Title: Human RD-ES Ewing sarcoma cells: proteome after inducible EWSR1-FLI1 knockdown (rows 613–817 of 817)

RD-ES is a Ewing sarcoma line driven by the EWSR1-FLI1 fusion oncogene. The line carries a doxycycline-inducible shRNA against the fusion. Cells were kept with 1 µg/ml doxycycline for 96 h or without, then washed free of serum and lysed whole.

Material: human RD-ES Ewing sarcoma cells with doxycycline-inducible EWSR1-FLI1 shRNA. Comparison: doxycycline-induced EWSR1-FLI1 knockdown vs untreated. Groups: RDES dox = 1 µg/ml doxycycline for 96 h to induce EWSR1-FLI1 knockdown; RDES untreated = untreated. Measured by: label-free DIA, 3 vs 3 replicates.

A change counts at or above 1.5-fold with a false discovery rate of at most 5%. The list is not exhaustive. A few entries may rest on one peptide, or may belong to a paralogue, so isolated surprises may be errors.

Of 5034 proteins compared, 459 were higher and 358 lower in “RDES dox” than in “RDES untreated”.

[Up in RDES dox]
Gene	Protein id	Name	Fold	Replicates agreeing
SNX4	O95219	Sorting nexin-4	1.7×	3/3
RGS3	P49796	Regulator of G-protein signaling 3	1.7×	3/3
B4GAT1	O43505	Beta-1,4-glucuronyltransferase 1	1.7×	3/3
NUCB2	P80303	Nucleobindin-2	1.7×	3/3
P4HB	P07237	Protein disulfide-isomerase	1.7×	3/3
CYB5B	O43169	Cytochrome b5 type B	1.7×	3/3
MYO1B	O43795	Unconventional myosin-Ib	1.7×	3/3
CENPK	Q9BS16	Centromere protein K	1.7×	3/3
PRKAR1B	P31321	cAMP-dependent protein kinase type I-beta regulatory subunit	1.7×	3/3
AGPAT3	Q9NRZ7	1-acyl-sn-glycerol-3-phosphate acyltransferase gamma	1.6×	3/3
KIF15	Q9NS87	Kinesin-like protein KIF15	1.6×	3/3
NSDHL	Q15738	Sterol-4-alpha-carboxylate 3-dehydrogenase, decarboxylating	1.6×	3/3
HLA-G	P17693	HLA class I histocompatibility antigen, alpha chain G	1.6×	3/3
PDYN	P01213	Proenkephalin-B	1.6×	3/3
EFHD2	Q96C19	EF-hand domain-containing protein D2	1.6×	3/3
SUMF1	Q8NBK3	Formylglycine-generating enzyme	1.6×	3/3
NPC2	P61916	NPC intracellular cholesterol transporter 2	1.6×	3/3
SPAG7	O75391	Sperm-associated antigen 7	1.6×	3/3
BRCA1	P38398	Breast cancer type 1 susceptibility protein	1.6×	3/3
ATG13	O75143	Autophagy-related protein 13	1.6×	3/3
TMEM106B	Q9NUM4	Transmembrane protein 106B	1.6×	3/3
RTN4	Q9NQC3	Reticulon-4	1.6×	3/3
IDH2	P48735	Isocitrate dehydrogenase [NADP], mitochondrial	1.6×	3/3
ALDH6A1	Q02252	Methylmalonate-semialdehyde/malonate-semialdehyde dehydrogenase [acylating], mitochondrial	1.6×	3/3
FAM241A	Q8N8J7	Uncharacterized protein FAM241A	1.6×	3/3
LAMP2	P13473	Lysosome-associated membrane glycoprotein 2	1.6×	3/3
NPC1	O15118	NPC intracellular cholesterol transporter 1	1.6×	3/3
NCOA6	Q14686	Nuclear receptor coactivator 6	1.6×	3/3
NNMT	P40261	Nicotinamide N-methyltransferase	1.6×	3/3
LIMA1	Q9UHB6	LIM domain and actin-binding protein 1	1.6×	3/3
SLC20A2	Q08357	Sodium-dependent phosphate transporter 2	1.6×	3/3
NIN	Q8N4C6	Ninein	1.6×	3/3
AKAP8L	Q9ULX6	A-kinase anchor protein 8-like	1.6×	3/3
GLRX	P35754	Glutaredoxin-1	1.6×	3/3
PYGB	P11216	Glycogen phosphorylase, brain form	1.6×	3/3
THRAP3	Q9Y2W1	Thyroid hormone receptor-associated protein 3	1.6×	3/3
PYGM	P11217	Glycogen phosphorylase, muscle form	1.6×	3/3
TBCEL	Q5QJ74	Tubulin-specific chaperone cofactor E-like protein	1.6×	3/3
ESYT2	A0FGR8	Extended synaptotagmin-2	1.6×	3/3
UBFD1	O14562	Ubiquitin domain-containing protein UBFD1	1.6×	3/3
RTL8C	A6ZKI3	Retrotransposon Gag-like protein 8C	1.6×	3/3
MYO5A	Q9Y4I1	Unconventional myosin-Va	1.6×	3/3
SPATS2L	Q9NUQ6	SPATS2-like protein	1.6×	3/3
MAPRE2	Q15555	Microtubule-associated protein RP/EB family member 2	1.6×	3/3
SEC22B	O75396	Vesicle-trafficking protein SEC22b	1.6×	3/3
TRAM2	Q15035	Translocating chain-associated membrane protein 2	1.6×	3/3
MVD	P53602	Diphosphomevalonate decarboxylase	1.6×	3/3
PRKACA	P17612	cAMP-dependent protein kinase catalytic subunit alpha	1.6×	3/3
AKAP12	Q02952	A-kinase anchor protein 12	1.6×	3/3
KIFAP3	Q92845	Kinesin-associated protein 3	1.6×	3/3
CRMP1	Q14194	Dihydropyrimidinase-related protein 1	1.6×	3/3
PIP4P1	Q86T03	Type 1 phosphatidylinositol 4,5-bisphosphate 4-phosphatase	1.6×	3/3
DNM2	P50570	Dynamin-2	1.6×	3/3
TAOK2	Q9UL54	Serine/threonine-protein kinase TAO2	1.6×	3/3
DCUN1D3	Q8IWE4	DCN1-like protein 3	1.6×	3/3
CARS1	P49589	Cysteine--tRNA ligase, cytoplasmic	1.6×	3/3
CMAS	Q8NFW8	N-acylneuraminate cytidylyltransferase	1.6×	3/3
SGPL1	O95470	Sphingosine-1-phosphate lyase 1	1.6×	3/3
SSBP3	Q9BWW4	Single-stranded DNA-binding protein 3	1.6×	3/3
SPRYD7	Q5W111	SPRY domain-containing protein 7	1.6×	3/3
SLC3A2	P08195	Amino acid transporter heavy chain SLC3A2	1.6×	3/3
TAOK3	Q9H2K8	Serine/threonine-protein kinase TAO3	1.6×	3/3
PREP	P48147	Prolyl endopeptidase	1.6×	3/3
PPP1R14B	Q96C90	Protein phosphatase 1 regulatory subunit 14B	1.6×	3/3
SLC7A5	Q01650	Large neutral amino acids transporter small subunit 1	1.6×	3/3
TMEM168	Q9H0V1	Transmembrane protein 168	1.6×	3/3
SEC23A	Q15436	Protein transport protein Sec23A	1.6×	3/3
VAT1	Q99536	Synaptic vesicle membrane protein VAT-1 homolog	1.6×	3/3
DNAJC19	Q96DA6	Mitochondrial import inner membrane translocase subunit TIM14	1.6×	3/3
TSPO	P30536	Translocator protein	1.6×	3/3
AMFR	Q9UKV5	E3 ubiquitin-protein ligase AMFR	1.6×	3/3
PXN	P49023	Paxillin	1.6×	3/3
PLD3	Q8IV08	5'-3' exonuclease PLD3	1.6×	3/3
SEPTIN9	Q9UHD8	Septin-9	1.6×	3/3
EPN2	O95208	Epsin-2	1.6×	3/3
SERPINB8	P50452	Serpin B8	1.6×	3/3
CAPNS1	P04632	Calpain small subunit 1	1.6×	3/3
HMGN1	P05114	Non-histone chromosomal protein HMG-14	1.6×	3/3
CLEC14A	Q86T13	C-type lectin domain family 14 member A	1.6×	3/3
MGAT1	P26572	Alpha-1,3-mannosyl-glycoprotein 2-beta-N-acetylglucosaminyltransferase	1.6×	3/3
SYT15	Q9BQS2	Synaptotagmin-15	1.6×	3/3
SERPINB6	P35237	Serpin B6	1.6×	3/3
DNAH5	Q8TE73	Dynein axonemal heavy chain 5	1.6×	3/3
TLN2	Q9Y4G6	Talin-2	1.6×	3/3
PTPN1	P18031	Tyrosine-protein phosphatase non-receptor type 1	1.6×	3/3
GTF3C5	Q9Y5Q8	General transcription factor 3C polypeptide 5	1.6×	3/3
ERG28	Q9UKR5	Ergosterol biosynthetic protein 28 homolog	1.6×	3/3
RASGRP4	Q8TDF6	RAS guanyl-releasing protein 4	1.6×	3/3
RIN1	Q13671	Ras and Rab interactor 1	1.6×	3/3
MEX3D	Q86XN8	RNA-binding protein MEX3D	1.6×	3/3
WDR1	O75083	WD repeat-containing protein 1	1.6×	3/3
KBTBD11	O94819	Kelch repeat and BTB domain-containing protein 11	1.6×	3/3
GOLT1B	Q9Y3E0	Vesicle transport protein GOT1B	1.6×	3/3
KIF1B	O60333	Kinesin-like protein KIF1B	1.6×	3/3
RAI14	Q9P0K7	Ankycorbin	1.6×	3/3
RAB5A	P20339	Ras-related protein Rab-5A	1.5×	3/3
TBCK	Q8TEA7	TBC domain-containing protein kinase-like protein	1.5×	3/3
CASP3	P42574	Caspase-3	1.5×	3/3
RCOR3	Q9P2K3	REST corepressor 3	1.5×	3/3
AKT1	P31749	RAC-alpha serine/threonine-protein kinase	1.5×	3/3
BRCC3	P46736	Lys-63-specific deubiquitinase BRCC36	1.5×	3/3
SNX6	Q9UNH7	Sorting nexin-6	1.5×	3/3
PYM1	Q9BRP8	Partner of Y14 and mago	1.5×	3/3
PRKAB2	O43741	5'-AMP-activated protein kinase subunit beta-2	1.5×	3/3
GALNS	P34059	N-acetylgalactosamine-6-sulfatase	1.5×	3/3
CACNA2D1	P54289	Voltage-dependent calcium channel subunit alpha-2/delta-1	1.5×	3/3
PFKFB3	Q16875	6-phosphofructo-2-kinase/fructose-2,6-bisphosphatase 3	1.5×	3/3
CASP8	Q14790	Caspase-8	1.5×	3/3
RUSF1	Q96GQ5	RUS family member 1	1.5×	3/3
SH3PXD2B	A1X283	SH3 and PX domain-containing protein 2B	1.5×	3/3
ZC3H4	Q9UPT8	Zinc finger CCCH domain-containing protein 4	1.5×	3/3
SLC35E1	Q96K37	Solute carrier family 35 member E1	1.5×	3/3
TACC1	O75410	Transforming acidic coiled-coil-containing protein 1	1.5×	3/3
GLDC	P23378	Glycine dehydrogenase (decarboxylating), mitochondrial	1.5×	3/3
CNTRL	Q7Z7A1	Centriolin	1.5×	3/3
C11orf68	Q9H3H3	UPF0696 protein C11orf68	1.5×	3/3
CAPN5	O15484	Calpain-5	1.5×	3/3
ACADSB	P45954	Short/branched chain specific acyl-CoA dehydrogenase, mitochondrial	1.5×	3/3
ELMO2	Q96JJ3	Engulfment and cell motility protein 2	1.5×	3/3
LAMTOR4	Q0VGL1	Ragulator complex protein LAMTOR4	1.5×	3/3
DAPK1	P53355	Death-associated protein kinase 1	1.5×	3/3
MTX3	Q5HYI7	Metaxin-3	1.5×	3/3
LRRC57	Q8N9N7	Leucine-rich repeat-containing protein 57	1.5×	3/3
VPS18	Q9P253	Vacuolar protein sorting-associated protein 18 homolog	1.5×	3/3
MTCH1	Q9NZJ7	Mitochondrial carrier homolog 1	1.5×	3/3
BCAP29	Q9UHQ4	B-cell receptor-associated protein 29	1.5×	3/3
AHNAK	Q09666	Neuroblast differentiation-associated protein AHNAK	1.5×	3/3
RAP1GDS1	P52306	Rap1 GTPase-GDP dissociation stimulator 1	1.5×	3/3
ACO1	P21399	Cytoplasmic aconitate hydratase	1.5×	3/3
DNMBP	Q6XZF7	Dynamin-binding protein	1.5×	3/3
NME4	O00746	Nucleoside diphosphate kinase, mitochondrial	1.5×	3/3
MAVS	Q7Z434	Mitochondrial antiviral-signaling protein	1.5×	3/3
TAGLN2	P37802	Transgelin-2	1.5×	3/3
SEC61B	P60468	Protein transport protein Sec61 subunit beta	1.5×	3/3
EPS15	P42566	Epidermal growth factor receptor substrate 15	1.5×	3/3
MOGS	Q13724	Mannosyl-oligosaccharide glucosidase	1.5×	3/3
DECR1	Q16698	2,4-dienoyl-CoA reductase [(3E)-enoyl-CoA-producing], mitochondrial	1.5×	3/3
WDR47	O94967	WD repeat-containing protein 47	1.5×	3/3
FBLN1	P23142	Fibulin-1	1.5×	3/3
SLC25A24	Q6NUK1	Mitochondrial adenyl nucleotide antiporter SLC25A24	1.5×	3/3
FIS1	Q9Y3D6	Mitochondrial fission 1 protein	1.5×	3/3
TOM1L2	Q6ZVM7	TOM1-like protein 2	1.5×	3/3
DNPEP	Q9ULA0	Aspartyl aminopeptidase	1.5×	3/3
IFI16	Q16666	Gamma-interferon-inducible protein 16	1.5×	3/3
ACTN1	P12814	Alpha-actinin-1	1.5×	3/3
TST	Q16762	Thiosulfate sulfurtransferase	1.5×	3/3
ACSL3	O95573	Fatty acid CoA ligase Acsl3	1.5×	3/3
LAMP1	P11279	Lysosome-associated membrane glycoprotein 1	1.5×	3/3
CUX1	P39880	Homeobox protein cut-like 1	1.5×	3/3
RAB8B	Q92930	Ras-related protein Rab-8B	1.5×	3/3
DTD1	Q8TEA8	D-aminoacyl-tRNA deacylase 1	1.5×	3/3
PCYOX1	Q9UHG3	Prenylcysteine oxidase 1	1.5×	3/3
ABHD12	Q8N2K0	Lysophosphatidylserine lipase ABHD12	1.5×	3/3

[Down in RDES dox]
Gene name	Accession	Name	Fold	Replicates agreeing
NOC4L	Q9BVI4	Nucleolar complex protein 4 homolog	1.6×	3/3
UTP18	Q9Y5J1	U3 small nucleolar RNA-associated protein 18 homolog	1.6×	3/3
BRAT1	Q6PJG6	Integrator complex assembly factor BRAT1	1.6×	3/3
MRPL54	Q6P161	Large ribosomal subunit protein mL54	1.6×	3/3
MRPL17	Q9NRX2	Large ribosomal subunit protein bL17m	1.6×	3/3
WRN	Q14191	Bifunctional 3'-5' exonuclease/ATP-dependent helicase WRN	1.6×	3/3
NEU1	Q99519	Sialidase-1	1.6×	3/3
PYCR2	Q96C36	Pyrroline-5-carboxylate reductase 2	1.6×	3/3
CCNA2	P20248	Cyclin-A2	1.6×	3/3
UBE2C	O00762	Ubiquitin-conjugating enzyme E2 C	1.5×	3/3
PRPS2	P11908	Ribose-phosphate pyrophosphokinase 2	1.5×	3/3
OTUD5	Q96G74	OTU domain-containing protein 5	1.5×	3/3
ELOVL2	Q9NXB9	Very long chain fatty acid elongase 2	1.5×	3/3
TTK	P33981	Dual specificity protein kinase TTK	1.5×	3/3
H1-5	P16401	Histone H1.5	1.5×	3/3
TFRC	P02786	Transferrin receptor protein 1	1.5×	3/3
LSM8	O95777	U6 snRNA-associated Sm-like protein LSm8	1.5×	3/3
GNL3L	Q9NVN8	Guanine nucleotide-binding protein-like 3-like protein	1.5×	3/3
LRCH3	Q96II8	DISP complex protein LRCH3	1.5×	3/3
TMA7	Q9Y2S6	Translation machinery-associated protein 7	1.5×	3/3
IFRD1	O00458	Interferon-related developmental regulator 1	1.5×	3/3
NDUFA9	Q16795	NADH dehydrogenase [ubiquinone] 1 alpha subcomplex subunit 9, mitochondrial	1.5×	3/3
STMN2	Q93045	Stathmin-2	1.5×	3/3
KNOP1	Q1ED39	Lysine-rich nucleolar protein 1	1.5×	3/3
MRPL19	P49406	Large ribosomal subunit protein bL19m	1.5×	3/3
CRTC3	Q6UUV7	CREB-regulated transcription coactivator 3	1.5×	3/3
MRI1	Q9BV20	Methylthioribose-1-phosphate isomerase	1.5×	3/3
WDR77	Q9BQA1	Methylosome protein WDR77	1.5×	3/3
KHSRP	Q92945	Far upstream element-binding protein 2	1.5×	3/3
LDHA	P00338	L-lactate dehydrogenase A chain	1.5×	3/3
CLPB	Q9H078	Mitochondrial disaggregase	1.5×	3/3
NCAPD2	Q15021	Condensin complex subunit 1	1.5×	3/3
CIP2A	Q8TCG1	Protein CIP2A	1.5×	3/3
RETSAT	Q6NUM9	All-trans-retinol 13,14-reductase	1.5×	3/3
ATP1B3	P54709	Sodium/potassium-transporting ATPase subunit beta-3	1.5×	3/3
EIF5	P55010	Eukaryotic translation initiation factor 5	1.5×	3/3
TRABD	Q9H4I3	TraB domain-containing protein	1.5×	3/3
PRMT3	O60678	Protein arginine N-methyltransferase 3	1.5×	3/3
NDUFA6	P56556	NADH dehydrogenase [ubiquinone] 1 alpha subcomplex subunit 6	1.5×	3/3
SHMT2	P34897	Serine hydroxymethyltransferase, mitochondrial	1.5×	3/3
TUBB4A	P04350	Tubulin beta-4A chain	1.5×	3/3
ZFAND5	O76080	AN1-type zinc finger protein 5	1.5×	3/3
MYBBP1A	Q9BQG0	Myb-binding protein 1A	1.5×	3/3
NDUFB8	O95169	NADH dehydrogenase [ubiquinone] 1 beta subcomplex subunit 8, mitochondrial	1.5×	3/3
SRPRA	P08240	Signal recognition particle receptor subunit alpha	1.5×	3/3
POLR1B	Q9H9Y6	DNA-directed RNA polymerase I subunit RPA2	1.5×	3/3
ABHD6	Q9BV23	Monoacylglycerol lipase ABHD6	1.5×	3/3
ARIH1	Q9Y4X5	E3 ubiquitin-protein ligase ARIH1	1.5×	3/3
VPS26A	O75436	Vacuolar protein sorting-associated protein 26A	1.5×	3/3
MRPL34	Q9BQ48	Large ribosomal subunit protein bL34m	1.5×	3/3
APEH	P13798	Acylamino-acid-releasing enzyme	1.5×	3/3
MT-ND3	P03897	NADH-ubiquinone oxidoreductase chain 3	1.5×	3/3